# SYNPO2 – Synaptopodin-2, Homo sapiens (entries 1 to 177 of 355)

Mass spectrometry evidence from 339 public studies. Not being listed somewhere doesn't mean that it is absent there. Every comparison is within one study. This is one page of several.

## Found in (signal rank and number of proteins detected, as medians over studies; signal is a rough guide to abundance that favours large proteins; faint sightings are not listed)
  colon submucosa/wall | #73 of 3000 (1 study)
  tumor | #120 of 6200 (1 study)
  urinary bladder | #140 of 4600 (1 study)
  iris | #120 of 2800 (1 study)
  umbilical artery | #57 of 500 (1 study)
  outer foreskin | #69 of 600 (1 study)
  type 2 skeletal muscle fibers | #140 of 1900 (1 study)
  skeletal muscle interstitial fluid | #66 of 380 (1 study)
  skull bone marrow | #220 of 4300 (1 study)
  skull | #250 of 5100 (1 study)
  inner foreskin | #86 of 580 (1 study)
  type 1 skeletal muscle fibers | #160 of 1900 (1 study)
  soleus muscle | #250 of 4700 (2 studies, 220 to 280)
  prostate | #190 of 2500 (5 studies, 110 to 4600)
  skeletal muscle | #170 of 2000 (16 studies, middle half 160 to 220)
  myotubes | #200 of 2500 (3 studies, 100 to 1700)
  fibroblasts (Homo sapiens with Murine respirovirus) | #340 of 7300 (1 study)
  skeletal muscle fibers | #190 of 2200 (7 studies, 110 to 640)
  HFFF-TERT fibroblasts (Homo sapiens with Human betaherpesvirus 5) | #330 of 6200 (1 study)
  menstrual blood-derived mesenchymal stem cells | #160 of 1300 (1 study)
  nasal mucosa | #330 of 4000 (1 study)
  femoral artery | #320 of 3600 (1 study)
  appendix | #240 of 2000 (1 study)
  vertebra bone marrow | #400 of 5400 (1 study)
  thoracic aorta | #450 of 6800 (1 study)
  infrarenal aorta | #270 of 2300 (1 study)
  fibroblasts (Homo sapiens with Human betaherpesvirus 5) | #480 of 6900 (1 study)
  pelvis bone marrow | #430 of 5500 (1 study)
  fibroblastic foci | #310 of 2700 (1 study)
  mesangial cells | #510 of 6800 (1 study)
  muscle-tendon tissue | #350 of 3000 (1 study)
  hepatic stellate cells | #510 of 6400 (1 study)
  uterosacral ligament | #190 of 870 (1 study)
  HFFF2 cells | #540 of 6700 (1 study)
  testis | #550 of 5700 (1 study)
  left ventricle | #540 of 5000 (5 studies, 380 to 1700)
  interventricular septum | #580 of 5400 (1 study)
  left atrial appendage | #370 of 2200 (1 study)
  vertebra | #610 of 5700 (1 study)
  Mast97 cells | #810 of 8700 (1 study)
  lymph | #140 of 250 (1 study)
  endometrial stromal cells | #320 of 1300 (1 study)
  valve interstitial cells | #790 of 7600 (1 study)
  MRC-5 cells | #710 of 5900 (1 study)
  spleen | #520 of 3200 (1 study)
  myocardium | #500 of 2800 (1 study)
  myoblasts | #500 of 2700 (2 studies, 330 to 660)
  coronary artery smooth muscle cells | #600 of 3800 (1 study)
  skin | #600 of 3700 (5 studies, 380 to 1800)
  pancreatic neuroendocrine neoplasm | #820 of 7000 (1 study)
  synovial membrane | #820 of 7000 (1 study)
  mitral valve | #430 of 1900 (2 studies, 360 to 510)
  cardiac fibroblasts | #640 of 3900 (1 study)
  dental pulp stem cells | #670 of 4400 (1 study)
  bone marrow mesenchymal stromal cells | #710 of 4800 (2 studies, 480 to 950)
  SK-N-SH cells (Homo sapiens with Severe acute respiratory syndrome coronavirus 2) | #710 of 4600 (1 study)
  visceral adipose tissue | #520 of 2500 (1 study)
  MRC-5 cells (Homo sapiens with Simian adenovirus Y25 with Severe acute respiratory syndrome coronavirus 2) | #810 of 5900 (1 study)
  MAST109 cells | #1000 of 8700 (1 study)
  seminal vesicle | #470 of 1800 (1 study)
  pelvis | #820 of 5400 (1 study)
  glomerulus | #480 of 1900 (3 studies, 430 to 1000)
  myoblasts (Homo sapiens with Zika virus) | #660 of 3300 (1 study)
  skin tumor | #950 of 6500 (1 study)
  neuroblastoma cells | #740 of 3800 (1 study)
  carotid atherosclerotic plaque | #670 of 3000 (2 studies, 220 to 1100)
  esophagus | #940 of 5800 (3 studies, 870 to 2500)
  coronary artery | #380 of 880 (1 study)
  osteoblasts | #1100 of 7100 (1 study)
  gastric tumor stroma | #520 of 1500 (1 study)
  glomeruli | #540 of 1600 (3 studies, 290 to 1700)
  colon | #910 of 4300 (9 studies, middle half 230 to 1400)
  fibroblasts | #960 of 4700 (5 studies, 370 to 2700)
  mural thrombus | #580 of 1700 (1 study)
  chorionic villus | #380 of 680 (1 study)
  BE(2)-C cells | #1100 of 5400 (2 studies)
  right atrial appendage | #910 of 3900 (1 study)
  heart | #870 of 3500 (4 studies, 510 to 1500)
  lymph node perfusate | #570 of 1500 (1 study)
  intestine | #720 of 2400 (2 studies, 230 to 1200)
  dermal fibroblasts | #1100 of 5300 (10 studies, middle half 930 to 1500)
  left atrium | #1100 of 5300 (1 study)
  SK-N-SH cells | #900 of 3300 (1 study)
  heart left ventricle | #880 of 3100 (5 studies, 330 to 950)
  SH-SY5Y cells | #1300 of 7100 (15 studies, middle half 840 to 1500)
  cardiac microtissue | #930 of 3300 (1 study)
  KCNR cells | #1500 of 8700 (1 study)
  colon mucosa | #1000 of 3700 (4 studies, 210 to 1500)
  SK-N-BE(2) cells | #1400 of 6600 (2 studies, 1200 to 1500)
  placental villi (Homo sapiens with Zika virus) | #980 of 3200 (1 study)
  BJ-5ta cells | #1400 of 6400 (1 study)
  right atrium | #1300 of 5200 (2 studies, 1100 to 1500)
  SGBS preadipocytes | #910 of 2600 (1 study)
  paraganglioma | #1000 of 3500 (1 study)
  kidney tubulointerstitium | #1500 of 6800 (1 study)
  pancreatic tumor | #1300 of 5100 (4 studies, 640 to 1700)
  meibomian gland carcinoma cells | #1100 of 3800 (1 study)
  SK-N-BE(2) cells (Homo sapiens with Human alphaherpesvirus 3) | #1400 of 5600 (1 study)
  subcutaneous adipose tissue | #1400 of 4800 (2 studies, 900 to 1800)
  placental villi | #1100 of 3200 (1 study)
  iPSC-derived cardiomyocytes | #1500 of 6000 (5 studies, 1000 to 3900)
  mesenchymal stem cells | #1500 of 5400 (2 studies, 650 to 2300)
  duodenum | #690 of 1200 (1 study)
  ileum | #1200 of 3500 (1 study)
  SK-N-SH cells (Homo sapiens with Japanese encephalitis virus) | #1200 of 3200 (1 study)
  meninges | #1100 of 2800 (2 studies, 620 to 1600)
  pancreatic tumor stroma | #930 of 1900 (1 study)
  olfactory mucosa | #1200 of 3300 (1 study)
  oral squamous cell carcinoma tissue | #890 of 1700 (1 study)
  breast | #1700 of 5900 (3 studies, 1300 to 3000)
  left ventricle myocardium | #1100 of 2700 (2 studies, 950 to 1300)
  lung | #1300 of 3400 (9 studies, middle half 800 to 2200)
  SK-N-SH cells (Homo sapiens with West Nile virus) | #1300 of 3200 (1 study)
  colorectal tumor | #1500 of 4000 (5 studies, 690 to 4200)
  skin fibroblasts | #1500 of 4300 (8 studies, middle half 1200 to 2000)
  lung tumor | #1900 of 6600 (3 studies, 1600 to 2500)
  foreskin fibroblasts | #1700 of 4900 (2 studies, 1600 to 1800)
  exocrine pancreas parenchyma | #1900 of 5900 (1 study)
  NLF cells | #1500 of 3600 (1 study)
  iPSC-derived cardioids | #1700 of 4600 (1 study)
  pancreas | #1800 of 5500 (2 studies, 1500 to 2200)
  midbrain organoids | #2000 of 6300 (1 study)
  hTERT-BJ-5ta fibroblasts | #1200 of 2300 (1 study)
  Burkitt lymphoma tumor | #1800 of 4900 (1 study)
  HFF-1 cells | #2200 of 7200 (2 studies, 1200 to 3100)
  HFFF-TERT fibroblasts (Homo sapiens with human cytomegalovirus) | #2200 of 7300 (1 study)
  metastatic pancreatic ductal adenocarcinoma tumor | #2200 of 7000 (1 study)
  kidney tubules | #1800 of 5000 (1 study)
  KGN cells | #1700 of 4100 (3 studies, 750 to 2000)
  pancreatic stroma | #1200 of 2000 (1 study)
  oral squamous cell carcinoma | #1800 of 4600 (1 study)
  carotid artery | #1200 of 2200 (1 study)
  pancreatic islets | #1900 of 5200 (2 studies, 1400 to 2500)
  aortic valve | #1700 of 3800 (1 study)
  CHP-212 cells | #1200 of 1900 (1 study)
  breast tumor | #2000 of 4900 (3 studies, 1900 to 4600)
  cardiac organoids | #2100 of 5200 (2 studies, 1400 to 2800)
  ovarian carcinoma | #1900 of 4400 (1 study)
  iPSC-derived retinal pigment epithelium | #2500 of 7600 (1 study)
  skeletal muscle myotubes | #1700 of 3400 (2 studies, 1100 to 2300)
  adrenal gland | #2400 of 6900 (2 studies, 2200 to 2700)
  kidney tubular epithelial cells | #2900 of 9200 (1 study)
  tonsil | #2100 of 5000 (1 study)
  adipose-derived stem cells | #1700 of 3100 (1 study)
  synovial fibroblasts | #2000 of 4100 (2 studies, 580 to 3400)
  HFF-1 cells (Homo sapiens with Human betaherpesvirus 5) | #2200 of 5100 (1 study)
  kidney cortex | #2400 of 6200 (1 study)
  anus | #1600 of 2600 (1 study)
  bile duct | #2200 of 4600 (1 study)
  right ventricle myocardium | #1700 of 2600 (1 study)
  cerebellum | #2100 of 3900 (1 study)
  liver | #2500 of 5600 (5 studies, 2300 to 3700)
  glioblastoma | #2600 of 6200 (2 studies, 1600 to 3700)
  SK-N-BE(2)-C cells | #2300 of 4700 (1 study)
  motor cortex | #1900 of 3000 (1 study)
  colon organoids | #3000 of 7400 (1 study)
  head and neck squamous cell carcinoma tumor | #3400 of 9200 (1 study)
  kidney | #2200 of 3900 (5 studies, 1200 to 3300)
  hepatocytes | #2600 of 5200 (1 study)
  prefrontal cortex | #3300 of 8500 (1 study)
  melanoma | #3200 of 7400 (2 studies, 1700 to 4600)
  CHME3 cells | #2300 of 3800 (1 study)
  osteosarcoma cells | #3200 of 7100 (1 study)
  perirhinal cortex | #2700 of 4900 (1 study)
  pleura | #2900 of 5500 (1 study)
  iPSC-derived myoblasts | #2900 of 5700 (1 study)
  NB1 cells | #3600 of 8300 (2 studies, 1900 to 5200)
  CA1 region of hippocampus | #2900 of 5300 (1 study)
  NCI-H1568 cells | #3400 of 7200 (1 study)
  cerebral organoids | #3300 of 6800 (2 studies, 2100 to 4500)
  cerebral cortex | #3200 of 6200 (2 studies, 2400 to 4000)
  THP-1 cells | #3200 of 6400 (1 study)
  liver metastasis | #3400 of 7000 (1 study)
  craniopharyngioma | #2500 of 3600 (1 study)
  endometrium | #2600 of 4000 (1 study)
  SaOS-2 cells | #3500 of 7000 (1 study)
  hippocampus | #2900 of 4800 (3 studies, 2600 to 3400)